Lipid profile of bloodstream-form Trypanosoma brucei brucei 427 cells under DMSO vehicle (rows 1–170 of 340)

Bloodstream-form Trypanosoma brucei brucei strain 427, the stage that lives in mammalian blood, was grown in culture and exposed only to the DMSO vehicle for five hours. These cells were the controls in a screen of anti-trypanosomal Pathogen Box compounds. Cell pellets were quenched, washed and extracted in chloroform, methanol and water, then analysed by reversed-phase LC-MS. Features were annotated by accurate mass, so isomers and exact chain compositions are not resolved.

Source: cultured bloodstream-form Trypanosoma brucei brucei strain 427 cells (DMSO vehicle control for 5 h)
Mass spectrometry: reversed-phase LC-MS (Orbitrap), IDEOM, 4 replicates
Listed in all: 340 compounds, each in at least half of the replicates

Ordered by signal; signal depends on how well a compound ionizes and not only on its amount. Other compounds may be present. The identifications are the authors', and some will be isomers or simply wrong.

SM 34:1;O2
PC 34:2
PC 38:6
PC 36:2
PC 40:8
PC P-36:2
PC 36:3
PC 40:7
PC P-36:1
PC 36:4
PC P-34:2
PC 38:5
PC 34:1
PC 40:6
SM with a 16:0 acyl chain
PC 34:3
PC P-34:1
PC 42:10
PC 40:5
PC 36:1
PC 42:9
PE 38:2
PE 36:2
PC 32:2
PC 42:8
PC 38:3
PC 32:1
PC 18:2
PC P-36:3
PC 36:5
SM 34:2;O2
PC 38:7
PE P-38:2
LPC 18:0
PE P-38:1
PE-Cer 14:1;O2/20:0
SM 32:1;O2
PE 34:2
PC 22:6_22:6
PS O-36:2
PE 38:3
LPC 16:0
PC P-38:3
PC 44:11
PE 38:4
PC 34:4
PE 36:1
PE 42:6
PC 44:10
PC 22:6
PC 42:7
PE 38:1
PE 40:4
PE 42:4
SM 36:1;O2
PC 40:9
LPC 22:4
LPC 20:4
PE 42:5
LPC 18:1
SM 36:2;O2
PC 32:0
PC 32:4
LPC 22:5
PE 40:3
PE 40:5
PC 38:2
PC 44:9
PC P-38:4
PC 30:1
PC P-34:0
PC 30:0
PE 42:7
LPE 18:1
SM 32:0;O2
PC 42:11
PE P-36:1
PI 34:2
PC P-34:3
PC 44:8
PS O-36:3
PI 40:6
PS 36:2
LPC O-18:2
PE 38:6
PI 40:5
PE 42:8
1-Deoxysphinganine
PC P-30:1
PC 38:8
LPC 20:3
PE 36:3
PS O-36:1
PS 34:2
PC 32:3
PS 34:0
PC 42:6
LPC O-16:1
PE 36:4
PI 40:4
PS O-38:4
SM 32:2;O2
PE P-38:3
PE 38:5
PE 44:7
PI 34:1
Stearic acid
SM 42:3;O2
PS O-36:0
PC P-38:6
PC P-38:5
SM 18:1;O2/12:0
LPE 18:2
LPC 16:1
PE 40:6
SM 36:0;O2
PE 40:8
Phosphocholine
PE P-38:0
LPE 20:0
PC O-20:0
PG 40:8
SM 40:2;O2
PE 34:3
PS 40:6
LPC 18:2
PE 34:0
LPC 20:0
PC 34:5
PE 44:6
PE 32:1
PE 40:7
LPE P-16:0
PE P-20:0
PC O-22:4
PC P-32:0
Cholesterol sulfate
PC 30:2
PS 38:4
PE 44:5
PE P-40:4
FA 20:4
N-Eicosatrienoyl ethanolamine
PS 38:6
PS 36:1
LPE O-18:2
LPC O-16:0
LPE 22:0
LPC 20:5
PC 44:7
PC O-32:0
PS O-40:6
PC 28:0
PE 32:2
PE-Cer 16:1;O2/16:0
CAR 16:2
LPC 20:1
PE P-36:0
PE P-36:4
PS O-18:0
LPC 20:2
LPE 20:1
PI 36:3
PC O-18:4/16:0
Palmitic acid
N-(11Z-Eicosenoyl) ethanolamine
Lathosterol
PS 40:4
PA 34:2
NAE 17:0

Phosphatidylcholines make up most of the strongest signals, together with sphingomyelin SM 34:1;O2, which ranks at the top. Both classes are major membrane lipids of bloodstream trypanosomes. Many PC species carry long polyunsaturated chains (38:6, 40:8), and ether-linked (P-) PC and PE are also prominent.